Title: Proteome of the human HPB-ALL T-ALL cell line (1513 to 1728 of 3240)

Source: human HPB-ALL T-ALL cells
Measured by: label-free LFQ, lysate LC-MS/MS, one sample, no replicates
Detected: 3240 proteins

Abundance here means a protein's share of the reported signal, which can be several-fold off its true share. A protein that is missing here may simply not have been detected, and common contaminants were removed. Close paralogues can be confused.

SEC61A1/SEC61A2 (Protein transport protein Sec61 subunit alpha isoform 1): 55 ppm; PPIL3 (Peptidyl-prolyl cis-trans isomerase-like 3): 55 ppm; HSPA14 (Heat shock 70 kDa protein 14): 55 ppm; CDKN2AIP (CDKN2A-interacting protein): 55 ppm; DYNC1LI1 (Cytoplasmic dynein 1 light intermediate chain 1): 55 ppm; UBA3 (NEDD8-activating enzyme E1 catalytic subunit): 55 ppm; IRF2BP2 (Interferon regulatory factor 2-binding protein 2): 55 ppm; DDX24 (ATP-dependent RNA helicase DDX24): 55 ppm; TRIM33 (E3 ubiquitin-protein ligase TRIM33): 55 ppm; HMGN1 (Non-histone chromosomal protein HMG-14): 55 ppm; C12orf57 (Protein C10): 55 ppm; GALK1 (Galactokinase): 55 ppm; CZIB (CXXC motif containing zinc binding protein): 55 ppm; NUP160 (Nuclear pore complex protein Nup160): 55 ppm.
DDX54 (ATP-dependent RNA helicase DDX54): 55 ppm; RBM22 (Pre-mRNA-splicing factor RBM22): 54 ppm; PPP4R2 (Serine/threonine-protein phosphatase 4 regulatory subunit 2): 54 ppm; NAGK (N-acetyl-D-glucosamine kinase): 54 ppm; TXNDC12 (Thioredoxin domain-containing protein 12): 54 ppm; SNRPG/SNRPGP15 (Small nuclear ribonucleoprotein G): 54 ppm; ANKLE2 (Ankyrin repeat and LEM domain-containing protein 2): 54 ppm; DIS3 (Exosome complex exonuclease RRP44): 54 ppm; GSTK1 (Glutathione S-transferase kappa 1): 54 ppm; ZC3H15 (Zinc finger CCCH domain-containing protein 15): 54 ppm; BIN2 (Bridging integrator 2): 54 ppm; DSTN (Destrin): 54 ppm; HIP1R (Huntingtin-interacting protein 1-related protein): 54 ppm; RUNX1 (Runt-related transcription factor 1): 54 ppm.
ATP5MK (ATP synthase F(0) complex subunit k, mitochondrial): 54 ppm; TSR1 (Pre-rRNA-processing protein TSR1 homolog): 54 ppm; ARIH1 (E3 ubiquitin-protein ligase ARIH1): 54 ppm; RTN3 (Reticulon-3): 53 ppm; USP11 (Ubiquitin carboxyl-terminal hydrolase 11): 53 ppm; MORF4L2 (Mortality factor 4-like protein 2): 53 ppm; CHMP5 (Charged multivesicular body protein 5): 53 ppm; RDH11 (Retinol dehydrogenase 11): 53 ppm; HOMER3 (Homer protein homolog 3): 53 ppm; SRSF10/SRSF12 (Serine/arginine-rich splicing factor 10): 53 ppm; KDM3B (Lysine-specific demethylase 3B): 53 ppm; TSFM (Elongation factor Ts, mitochondrial): 53 ppm; CPSF7 (Cleavage and polyadenylation specificity factor subunit 7): 53 ppm; RAB18 (Ras-related protein Rab-18): 52 ppm.
NUP133 (Nuclear pore complex protein Nup133): 52 ppm; TIMM44 (Mitochondrial import inner membrane translocase subunit TIM44): 52 ppm; DCXR (L-xylulose reductase): 52 ppm; SAP18 (Histone deacetylase complex subunit SAP18): 52 ppm; PSMG2 (Proteasome assembly chaperone 2): 52 ppm; VASP (Vasodilator-stimulated phosphoprotein): 52 ppm; CD247 (T-cell surface glycoprotein CD3 zeta chain): 52 ppm; ADPRS (ADP-ribosylhydrolase ARH3): 52 ppm; NUSAP1 (Nucleolar and spindle-associated protein 1): 52 ppm; HLTF (Helicase-like transcription factor): 52 ppm; GNL3L (Guanine nucleotide-binding protein-like 3-like protein): 52 ppm; POLR2C (DNA-directed RNA polymerase II subunit RPB3): 52 ppm; TRAV19 (T cell receptor alpha variable 19): 52 ppm; HDDC2 (5'-deoxynucleotidase HDDC2): 51 ppm.
NDUFA5 (NADH dehydrogenase [ubiquinone] 1 alpha subcomplex subunit 5): 51 ppm; NELFA (Negative elongation factor A): 51 ppm; RNF40 (E3 ubiquitin-protein ligase BRE1B): 51 ppm; UQCRB (Cytochrome b-c1 complex subunit 7): 51 ppm; EIF2B3 (Translation initiation factor eIF2B subunit gamma): 51 ppm; PFN2 (Profilin-2): 51 ppm; DNPEP (Aspartyl aminopeptidase): 51 ppm; ANKHD1 (Ankyrin repeat and KH domain-containing protein 1): 51 ppm; TCF12/TCF4 (Transcription factor 12): 51 ppm; CDC73 (Parafibromin): 51 ppm; BACC1 (BPTF-associated chromatin complex component 1): 51 ppm; ABI1 (Abl interactor 1): 51 ppm; KPNA3 (Importin subunit alpha-4): 51 ppm; TECR (Very-long-chain enoyl-CoA reductase): 51 ppm.
LSM12 (Protein LSM12): 50 ppm; QNG1 (Queuosine 5'-phosphate N-glycosylase/hydrolase): 50 ppm; HDGFL2 (Hepatoma-derived growth factor-related protein 2): 50 ppm; TK1 (Thymidine kinase, cytosolic): 50 ppm; PTPA (Serine/threonine-protein phosphatase 2A activator): 50 ppm; NUFIP2 (FMR1-interacting protein NUFIP2): 50 ppm; PPP4R3A (Serine/threonine-protein phosphatase 4 regulatory subunit 3A): 50 ppm; GLG1 (Golgi apparatus protein 1): 50 ppm; HMGN5 (High mobility group nucleosome-binding domain-containing protein 5): 50 ppm; CORO7/PAM16 (Coronin-7): 50 ppm; TBCD (Tubulin-specific chaperone D): 50 ppm; CUTA (Protein CutA): 50 ppm; SSR1 (Translocon-associated protein subunit alpha): 50 ppm; MAGED2/TRO (Melanoma-associated antigen D2): 50 ppm.
ZC3H4 (Zinc finger CCCH domain-containing protein 4): 50 ppm; LMAN2 (Vesicular integral-membrane protein VIP36): 49 ppm; PBDC1 (Protein PBDC1): 49 ppm; WDR18 (WD repeat-containing protein 18): 49 ppm; SYMPK (Symplekin): 49 ppm; UBFD1 (Ubiquitin domain-containing protein UBFD1): 49 ppm; GRK2 (Beta-adrenergic receptor kinase 1): 49 ppm; GTF2F2 (General transcription factor IIF subunit 2): 49 ppm; EBP (3-beta-hydroxysteroid-Delta(8),Delta(7)-isomerase): 49 ppm; PPP6R3 (Serine/threonine-protein phosphatase 6 regulatory subunit 3): 49 ppm; DEF6 (Differentially expressed in FDCP 6 homolog): 49 ppm; WTAP (Pre-mRNA-splicing regulator WTAP): 49 ppm; ACSL4 (Long-chain-fatty-acid--CoA ligase 4): 49 ppm; NEDD4 (E3 ubiquitin-protein ligase NEDD4): 49 ppm.
UBE2O ((E3-independent) E2 ubiquitin-conjugating enzyme): 49 ppm; RTF1 (RNA polymerase-associated protein RTF1 homolog): 49 ppm; MPP1 (55 kDa erythrocyte membrane protein): 48 ppm; DIDO1 (Death-inducer obliterator 1): 48 ppm; SERPINB1 (Leukocyte elastase inhibitor): 48 ppm; CCDC47 (PAT complex subunit CCDC47): 48 ppm; SPCS2 (Signal peptidase complex subunit 2): 48 ppm; AP1M1 (AP-1 complex subunit mu-1): 48 ppm; SUCLG1 (Succinate--CoA ligase [ADP/GDP-forming] subunit alpha, mitochondrial): 48 ppm; UBAP2 (Ubiquitin-associated protein 2): 48 ppm; TAOK3 (Serine/threonine-protein kinase TAO3): 48 ppm; NDUFA4 (Cytochrome c oxidase subunit NDUFA4): 48 ppm; SCFD1 (Sec1 family domain-containing protein 1): 48 ppm; HMGN2/HMGN3 (Non-histone chromosomal protein HMG-17): 48 ppm.
NCLN (BOS complex subunit NCLN): 48 ppm; DFFA (DNA fragmentation factor subunit alpha): 48 ppm; HEXIM1 (Protein HEXIM1): 48 ppm; SLC7A5/SLC7A7 (Large neutral amino acids transporter small subunit 1): 47 ppm; PPP1R8 (Nuclear inhibitor of protein phosphatase 1): 47 ppm; NUP88 (Nuclear pore complex protein Nup88): 47 ppm; STIM1/STIM2 (Stromal interaction molecule 1): 47 ppm; SEC16A (Protein transport protein Sec16A): 47 ppm; WDR70 (WD repeat-containing protein 70): 47 ppm; IMPA1 (Inositol monophosphatase 1): 47 ppm; LNPEP (Leucyl-cystinyl aminopeptidase): 47 ppm; GTF3C4 (General transcription factor 3C polypeptide 4): 47 ppm; KIF22 (Kinesin-like protein KIF22): 47 ppm; GFM1 (Elongation factor G, mitochondrial): 47 ppm.
CUL5 (Cullin-5): 47 ppm; AGK (Acylglycerol kinase, mitochondrial): 47 ppm; PDE12 (2',5'-phosphodiesterase 12): 47 ppm; GTPBP1 (GTP-binding protein 1): 47 ppm; NOP10 (H/ACA ribonucleoprotein complex subunit 3): 46 ppm; CLPP (ATP-dependent Clp protease proteolytic subunit, mitochondrial): 46 ppm; SEC23IP (SEC23-interacting protein): 46 ppm; UCK2 (Uridine-cytidine kinase 2): 46 ppm; CHAF1A (Chromatin assembly factor 1 subunit A): 46 ppm; C11orf54 (Ester hydrolase C11orf54): 46 ppm; RSU1 (Ras suppressor protein 1): 46 ppm; ARHGAP15 (Rho GTPase-activating protein 15): 46 ppm; RAB8A (Ras-related protein Rab-8A): 46 ppm; ATP5ME (ATP synthase F(0) complex subunit e, mitochondrial): 46 ppm.
NELFE (Negative elongation factor E): 46 ppm; PUM3 (Pumilio homolog 3): 46 ppm; EIF2B4 (Translation initiation factor eIF2B subunit delta): 46 ppm; PRRC2A (Protein PRRC2A): 46 ppm; CHAF1B (Chromatin assembly factor 1 subunit B): 46 ppm; ATG4B (Cysteine protease ATG4B): 46 ppm; ZMPSTE24 (CAAX prenyl protease 1 homolog): 45 ppm; GNL3 (Guanine nucleotide-binding protein-like 3): 45 ppm; EML4 (Echinoderm microtubule-associated protein-like 4): 45 ppm; ARFGAP3 (ADP-ribosylation factor GTPase-activating protein 3): 45 ppm; ACBD3 (Golgi resident protein GCP60): 45 ppm; TAPBP (Tapasin): 45 ppm; CGAS (Cyclic GMP-AMP synthase): 45 ppm; PAIP2 (Polyadenylate-binding protein-interacting protein 2): 45 ppm.
FAF1 (FAS-associated factor 1): 45 ppm; MSI2 (RNA-binding protein Musashi homolog 2): 45 ppm; AP2M1 (AP-2 complex subunit mu): 45 ppm; DARS2 (Aspartate--tRNA ligase, mitochondrial): 45 ppm; CD47 (Leukocyte surface antigen CD47): 45 ppm; DPM1 (Dolichol-phosphate mannosyltransferase subunit 1): 45 ppm; RANBP3 (Ran-binding protein 3): 45 ppm; CHRAC1 (Chromatin accessibility complex protein 1): 45 ppm; CD99 (CD99 antigen): 45 ppm; CPVL (Probable serine carboxypeptidase CPVL): 45 ppm; TPD52L2 (Tumor protein D54): 45 ppm; NUDT1 (Oxidized purine nucleoside triphosphate hydrolase): 45 ppm; PFDN4 (Prefoldin subunit 4): 45 ppm; STAU1 (Double-stranded RNA-binding protein Staufen homolog 1): 44 ppm.
CPOX (Oxygen-dependent coproporphyrinogen-III oxidase, mitochondrial): 44 ppm; VPS13C (Intermembrane lipid transfer protein VPS13C): 44 ppm; ELF1/ELF4 (ETS-related transcription factor Elf-1): 44 ppm; SIN3A (Paired amphipathic helix protein Sin3a): 44 ppm; UQCRH (Cytochrome b-c1 complex subunit 6, mitochondrial): 44 ppm; CASP2 (Caspase-2): 44 ppm; NT5DC1 (5'-nucleotidase domain-containing protein 1): 44 ppm; CNPY3 (Protein canopy homolog 3): 44 ppm; TAP1 (Antigen peptide transporter 1): 44 ppm; TRIP12 (E3 ubiquitin-protein ligase TRIP12): 44 ppm; SNAP23 (Synaptosomal-associated protein 23): 44 ppm; TIA1 (Cytotoxic granule associated RNA binding protein TIA1): 44 ppm; HNRNPLL (Heterogeneous nuclear ribonucleoprotein L-like): 44 ppm; OSGEP (tRNA N6-adenosine threonylcarbamoyltransferase): 44 ppm.
XAB2 (Pre-mRNA-splicing factor SYF1): 44 ppm; PON1 (Serum paraoxonase/arylesterase 1): 43 ppm; TICAM2/TMED7 (TIR domain-containing adapter molecule 2): 43 ppm; LAMTOR1 (Ragulator complex protein LAMTOR1): 43 ppm; PAPSS1 (Bifunctional 3'-phosphoadenosine 5'-phosphosulfate synthase 1): 43 ppm; POLDIP2 (Polymerase delta-interacting protein 2): 43 ppm; UBE3A (Ubiquitin-protein ligase E3A): 43 ppm; PTPN7 (Tyrosine-protein phosphatase non-receptor type 7): 43 ppm; GTF2B (Transcription initiation factor IIB): 43 ppm; DBR1 (Lariat debranching enzyme): 43 ppm; UBXN1 (UBX domain-containing protein 1): 43 ppm; TRRAP (Transformation/transcription domain-associated protein): 43 ppm; NDRG3 (Protein NDRG3): 43 ppm; GLIPR2 (Golgi-associated plant pathogenesis-related protein 1): 43 ppm.
CTR9 (RNA polymerase-associated protein CTR9 homolog): 43 ppm; NAXE (NAD(P)H-hydrate epimerase): 43 ppm; NSDHL (Sterol-4-alpha-carboxylate 3-dehydrogenase, decarboxylating): 42 ppm; CDK5RAP3 (CDK5 regulatory subunit-associated protein 3): 42 ppm; OGFR (Opioid growth factor receptor): 42 ppm; ARID2 (AT-rich interactive domain-containing protein 2): 42 ppm; PPP1CC (Serine/threonine-protein phosphatase PP1-gamma catalytic subunit): 42 ppm; RRBP1/NIN (Ribosome-binding protein 1): 42 ppm; NUP35 (Nucleoporin NUP35): 42 ppm; RNF126 (E3 ubiquitin-protein ligase RNF126): 42 ppm; IKZF2/IKZF4 (Zinc finger protein Helios): 42 ppm; VPS29 (Vacuolar protein sorting-associated protein 29): 42 ppm; SPN (Leukosialin): 42 ppm; RBM28 (RNA-binding protein 28): 42 ppm.
BRD3/BRDT (Bromodomain-containing protein 3): 42 ppm; ALDH16A1 (Aldehyde dehydrogenase family 16 member A1): 42 ppm; MRPS22 (Small ribosomal subunit protein mS22): 42 ppm; VAV1 (Proto-oncogene vav): 42 ppm; MYCBP (c-Myc-binding protein): 42 ppm; VAMP3 (Vesicle-associated membrane protein 3): 42 ppm.